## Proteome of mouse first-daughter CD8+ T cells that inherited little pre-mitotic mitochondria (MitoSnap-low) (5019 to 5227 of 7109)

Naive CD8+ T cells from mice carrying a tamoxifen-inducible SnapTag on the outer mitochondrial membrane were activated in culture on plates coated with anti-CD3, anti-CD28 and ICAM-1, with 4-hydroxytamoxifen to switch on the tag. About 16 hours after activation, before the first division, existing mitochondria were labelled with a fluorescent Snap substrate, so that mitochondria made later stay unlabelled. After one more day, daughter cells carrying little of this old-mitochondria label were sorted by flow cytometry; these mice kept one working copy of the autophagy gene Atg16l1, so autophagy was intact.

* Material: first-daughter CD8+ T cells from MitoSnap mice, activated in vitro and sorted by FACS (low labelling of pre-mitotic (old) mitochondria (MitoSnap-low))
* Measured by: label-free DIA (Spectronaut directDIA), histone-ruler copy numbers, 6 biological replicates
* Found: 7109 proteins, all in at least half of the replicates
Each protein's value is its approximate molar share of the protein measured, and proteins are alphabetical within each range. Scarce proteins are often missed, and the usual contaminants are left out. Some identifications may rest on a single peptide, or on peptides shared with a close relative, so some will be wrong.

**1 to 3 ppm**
gene name,accession,name
Aars2,Q14CH7,"Alanine--tRNA ligase, mitochondrial"
Acad11,Q80XL6,Acyl-CoA dehydrogenase family member 11
Acox3,Q9EPL9,Peroxisomal acyl-coenzyme A oxidase 3
Actn3,O88990,Alpha-actinin-3
Aftph,Q80WT5,Aftiphilin
Aida,Q8C4Q6,"Axin interactor, dorsalization-associated protein"
Aldob,Q91Y97,Fructose-bisphosphate aldolase B
Alg1,Q921Q3,Chitobiosyldiphosphodolichol beta-mannosyltransferase
Ambra1,A2AH22,Activating molecule in BECN1-regulated autophagy protein 1
Amy1,P00687,Alpha-amylase 1
Ankrd39,Q9D2X0,Ankyrin repeat domain-containing protein 39
Ankrd54,Q91WK7,Ankyrin repeat domain-containing protein 54
Anln,Q8K298,Anillin
Ap4m1,Q9JKC7,AP-4 complex subunit mu-1
Arhgap18,Q8K0Q5,Rho GTPase-activating protein 18
Armcx3,Q8BHS6,Armadillo repeat-containing X-linked protein 3
Asb3,Q9WV72,Ankyrin repeat and SOCS box protein 3
Atf2,P16951,Cyclic AMP-dependent transcription factor ATF-2
Atf3,Q60765,Cyclic AMP-dependent transcription factor ATF-3
Atpaf1,Q811I0,ATP synthase mitochondrial F1 complex assembly factor 1
Aurkaip1,Q9DCJ7,Small ribosomal subunit protein mS38
B3GNT2,Q9Z222,"N-acetyllactosaminide beta-1,3-N-acetylglucosaminyltransferase 2"
Batf,O35284,Basic leucine zipper transcriptional factor ATF-like
Borcs7,Q9CRC6,BLOC-1-related complex subunit 7
Brca2,P97929,Breast cancer type 2 susceptibility protein homolog
Brms1,Q99N20,Breast cancer metastasis-suppressor 1 homolog
Brpf1,B2RRD7,Peregrin
Cand2,Q6ZQ73,Cullin-associated NEDD8-dissociated protein 2
Cenpp,Q9CZ92,Centromere protein P
Chid1,Q922Q9,Chitinase domain-containing protein 1
Cir1,Q9DA19,Corepressor interacting with RBPJ 1
Cit,P49025,Citron Rho-interacting kinase
Cnot4,Q8BT14,CCR4-NOT transcription complex subunit 4
Cntn1,P12960,Contactin-1
Coa5,Q99M07,Cytochrome c oxidase assembly factor 5
Col6a1,Q04857,Collagen alpha-1(VI) chain
Cpb2,Q9JHH6,Carboxypeptidase B2
Crbn,Q8C7D2,Protein cereblon
Crebbp,P45481,Histone lysine acetyltransferase CREBBP
Dag1,Q62165,Dystroglycan 1
Dcp2,Q9CYC6,m7GpppN-mRNA hydrolase
Dennd3,A2RT67,DENN domain-containing protein 3
Dglucy,Q8BH86,"D-glutamate cyclase, mitochondrial"
Diaph3,Q9Z207,Protein diaphanous homolog 3
Dis3l,Q8C0S1,DIS3-like exonuclease 1
Dnm3,Q8BZ98,Dynamin-3
Drosha,Q5HZJ0,Ribonuclease 3
Dtl,Q3TLR7,Denticleless protein homolog
Emsy,Q8BMB0,BRCA2-interacting transcriptional repressor EMSY
Erlec1,Q8VEH8,Endoplasmic reticulum lectin 1
Evi2b,Q8VD58,Protein EVI2B
F13b,Q07968,Coagulation factor XIII B chain
Fads1,Q920L1,Acyl-CoA (8-3)-desaturase
Fbxl8,Q8CIG9,F-box/LRR-repeat protein 8
Fbxo4,Q8CHQ0,F-box only protein 4
Fbxo7,Q3U7U3,F-box only protein 7
Fgd3,O88842,"FYVE, RhoGEF and PH domain-containing protein 3"
Fhip2a,Q8CDM8,FHF complex subunit HOOK interacting protein 2A
Fstl4,Q5STE3,Follistatin-related protein 4
Fuca1,Q99LJ1,Tissue alpha-L-fucosidase
Galns,Q571E4,N-acetylgalactosamine-6-sulfatase
Gga2,Q6P5E6,ADP-ribosylation factor-binding protein GGA2
Gns,Q8BFR4,N-acetylglucosamine-6-sulfatase
Gramd1a,Q8VEF1,Protein Aster-A
Gsta1,P13745,Glutathione S-transferase A1
Guf1,Q8C3X4,"Translation factor Guf1, mitochondrial"
Helz,Q6DFV5,Probable helicase with zinc finger domain
Hexa,P29416,Beta-hexosaminidase subunit alpha
Hmces,Q8R1M0,Abasic site processing protein HMCES
Hook1,Q8BIL5,Protein Hook homolog 1
Hpdl,Q8K248,4-hydroxyphenylpyruvate dioxygenase-like protein
Hvcn1,Q3U2S8,Voltage-gated hydrogen channel 1
Hycc1,Q6P9N1,Hyccin
Ibtk,Q6ZPR6,Inhibitor of Bruton tyrosine kinase
Ing3,Q8VEK6,Inhibitor of growth protein 3
Ino80,Q6ZPV2,Chromatin-remodeling ATPase INO80
Inpp5k,Q8C5L6,Inositol polyphosphate 5-phosphatase K
Itfg1,Q99KW9,T-cell immunomodulatory protein
Itgb1bp1,O35671,Integrin beta-1-binding protein 1
Itpr3,P70227,"Inositol 1,4,5-trisphosphate-gated calcium channel ITPR3"
Jade2,Q6ZQF7,E3 ubiquitin-protein ligase Jade-2
Jtb,O88824,Protein JTB
Kat5,Q8CHK4,Histone acetyltransferase KAT5
Kdelr2,Q9CQM2,ER lumen protein-retaining receptor 2
Kdm4a,Q8BW72,Lysine-specific demethylase 4A
Kdm5c,P41230,Lysine-specific demethylase 5C
Klf16,P58334,Krueppel-like factor 16
Klhl25,Q8R2P1,Kelch-like protein 25
Klhl6,Q6V595,Kelch-like protein 6
Klkb1,P26262,Plasma kallikrein
Krit1,Q6S5J6,Krev interaction trapped protein 1
Letmd1,Q924L1,LETM1 domain-containing protein 1
Lmf1,Q3U3R4,Lipase maturation factor 1
Lpcat1,Q3TFD2,Lysophosphatidylcholine acyltransferase 1
Man2b2,O54782,Epididymis-specific alpha-mannosidase
Manba,Q8K2I4,Beta-mannosidase
Med16,Q6PGF3,Mediator of RNA polymerase II transcription subunit 16
Med25,Q8VCB2,Mediator of RNA polymerase II transcription subunit 25
Melk,Q61846,Maternal embryonic leucine zipper kinase
Mindy3,Q9CV28,Ubiquitin carboxyl-terminal hydrolase MINDY-3
Mis12,Q9CY25,Protein MIS12 homolog
Mllt3,A2AM29,Protein AF-9
Mlycd,Q99J39,"Malonyl-CoA decarboxylase, mitochondrial"
Mpv17,P19258,Mitochondrial inner membrane protein Mpv17
Mrpl42,Q9CPV3,Large ribosomal subunit protein mL42
Ms4a6b,Q99N09,Membrane-spanning 4-domains subfamily A member 6B
Mtfr1l,Q9CWE0,Mitochondrial fission regulator 1-like
Mtif2,Q91YJ5,"Translation initiation factor IF-2, mitochondrial"
Mtif3,Q9CZD5,"Translation initiation factor IF-3, mitochondrial"
Mtnd5,P03921,NADH-ubiquinone oxidoreductase chain 5
Mtr,A6H5Y3,Methionine synthase
Mtres1,Q9CQF4,Mitochondrial transcription rescue factor 1
Mvk,Q9R008,Mevalonate kinase
Myl9,Q9CQ19,Myosin regulatory light polypeptide 9
Nab1,Q61122,NGFI-A-binding protein 1
Nek6,Q9ES70,Serine/threonine-protein kinase Nek6
Ngrn,Q99KS2,Neugrin
Nipsnap2,O55126,Protein NipSnap homolog 2
Notch1,Q01705,Neurogenic locus notch homolog protein 1
Npat,Q8BMA5,Protein NPAT
Nrde2,Q80XC6,Nuclear exosome regulator NRDE2
Nsrp1,Q5NCR9,Nuclear speckle splicing regulatory protein 1
Odf2,A3KGV1,Outer dense fiber protein 2
Otud7b,B2RUR8,OTU domain-containing protein 7B
Oxnad1,Q8VE38,Oxidoreductase NAD-binding domain-containing protein 1
Pag1,Q3U1F9,Phosphoprotein associated with glycosphingolipid-enriched microdomains 1
Papolg,Q6PCL9,Poly(A) polymerase gamma
Patz1,Q5NBY9,POZ (BTB) and AT hook-containing zinc finger 1
Pcgf1,Q8R023,Polycomb group RING finger protein 1
Pcmtd2,Q8BHD8,Protein-L-isoaspartate O-methyltransferase domain-containing protein 2
Peds1,Q99LQ7,Plasmanylethanolamine desaturase 1
Pex6,Q99LC9,Peroxisomal ATPase PEX6
Pias1,O88907,E3 SUMO-protein ligase PIAS1
Pim1,P06803,Serine/threonine-protein kinase pim-1
Pofut2,Q8VHI3,GDP-fucose protein O-fucosyltransferase 2
Ppp1r35,Q9D8C8,Protein phosphatase 1 regulatory subunit 35
Ppt2,O35448,Lysosomal thioesterase PPT2
Prrc2b,Q7TPM1,Protein PRRC2B
Ptpn9,O35239,Tyrosine-protein phosphatase non-receptor type 9
Ptpre,P49446,Receptor-type tyrosine-protein phosphatase epsilon
Q3TTL0,Q3TTL0,Uncharacterized protein C3orf38 homolog
Q8VE95,Q8VE95,UPF0598 protein C8orf82 homolog
Qsox2,Q3TMX7,Sulfhydryl oxidase 2
R3hcc1l,Q8BJM3,Coiled-coil domain-containing protein R3HCC1L
Rab32,Q9CZE3,Ras-related protein Rab-32
Rad54l,P70270,DNA repair and recombination protein RAD54-like
Rb1,P13405,Retinoblastoma-associated protein
Rcc1l,Q9CYF5,RCC1-like G exchanging factor-like protein
Rchy1,Q9CR50,RING finger and CHY zinc finger domain-containing protein 1
Rdh13,Q8CEE7,Retinol dehydrogenase 13
Rdh14,Q9ERI6,Retinol dehydrogenase 14
Recql4,Q75NR7,ATP-dependent DNA helicase Q4
Rfxap,Q8VCG9,Regulatory factor X-associated protein
Rgn,Q64374,Regucalcin
Rhou,Q9EQT3,Rho-related GTP-binding protein RhoU
Rlim,Q9WTV7,E3 ubiquitin-protein ligase RLIM
Rmc1,Q8VC42,Regulator of MON1-CCZ1 complex
Rmi1,Q9D4G9,RecQ-mediated genome instability protein 1
Rnf185,Q91YT2,E3 ubiquitin-protein ligase RNF185
Rpusd3,Q14AI6,Mitochondrial mRNA pseudouridine synthase Rpusd3
Sema4f,Q9Z123,Semaphorin-4F
Sirt5,Q8K2C6,"NAD-dependent protein deacylase sirtuin-5, mitochondrial"
Ska1,Q9CPV1,SKA complex subunit 1
Skap2,Q3UND0,Src kinase-associated phosphoprotein 2
Slc12a4,Q9JIS8,Solute carrier family 12 member 4
Slc27a4,Q91VE0,Long-chain fatty acid transport protein 4
Slc33a1,Q99J27,Acetyl-coenzyme A transporter 1
Slc35c1,Q8BLX4,GDP-fucose transporter 1
Slc38a10,Q5I012,Solute carrier family 38 member 10
Smg5,Q6ZPY2,Nonsense-mediated mRNA decay factor SMG5
Spata13,Q5DU57,Spermatogenesis-associated protein 13
Spen,Q62504,Msx2-interacting protein
Srgn,P13609,Serglycin
Stk38l,Q7TSE6,Serine/threonine-protein kinase 38-like
Strada,Q3UUJ4,STE20-related kinase adapter protein alpha
Stxbp5,Q8K400,Syntaxin-binding protein 5
Supt7l,Q9CZV5,STAGA complex 65 subunit gamma
Taf1b,P97358,TATA box-binding protein-associated factor RNA polymerase I subunit B
Taf1c,Q6PDZ2,TATA box-binding protein-associated factor RNA polymerase I subunit C
Tank,P70347,TRAF family member-associated NF-kappa-B activator
Tbc1d10b,Q8BHL3,TBC1 domain family member 10B
Tbc1d25,A1A5B6,TBC1 domain family member 25
Tbc1d5,Q80XQ2,TBC1 domain family member 5
Tecpr1,Q80VP0,Tectonin beta-propeller repeat-containing protein 1
Thbs4,Q9Z1T2,Thrombospondin-4
Tinf2,Q9QXG9,TERF1-interacting nuclear factor 2
Tmed1,Q3V009,Transmembrane emp24 domain-containing protein 1
Tmem236,A2ARJ3,Transmembrane protein 236
Tmem245,B1AZA5,Transmembrane protein 245
Tmem59,Q9QY73,Transmembrane protein 59
Tmem62,Q8BXJ9,Transmembrane protein 62
Tmt1b,Q9DD20,Thiol S-methyltransferase TMT1B
Tnrc6b,Q8BKI2,Trinucleotide repeat-containing gene 6B protein
Trim14,Q8BVW3,Tripartite motif-containing protein 14
Ttc7a,Q8BGB2,Tetratricopeptide repeat protein 7A
Tut7,Q5BLK4,Terminal uridylyltransferase 7
Tyw3,Q8BSA9,tRNA wybutosine-synthesizing protein 3 homolog
Tyw5,A2RSX7,tRNA wybutosine-synthesizing protein 5
Ube2d1,P61080,Ubiquitin-conjugating enzyme E2 D1
Ubr1,O70481,E3 ubiquitin-protein ligase UBR1
Ung,P97931,Uracil-DNA glycosylase
Usp34,Q6ZQ93,Ubiquitin carboxyl-terminal hydrolase 34
Vps13a,Q5H8C4,Intermembrane lipid transfer protein VPS13A
Wars2,Q9CYK1,"Tryptophan--tRNA ligase, mitochondrial"
Wrn,O09053,Bifunctional 3'-5' exonuclease/ATP-dependent helicase WRN
Zdhhc13,Q9CWU2,Palmitoyltransferase ZDHHC13
Zfand1,Q8BFR6,AN1-type zinc finger protein 1
Znf219,Q6IQX8,Zinc finger protein 219
Znf740,Q6NZQ6,Zinc finger protein 740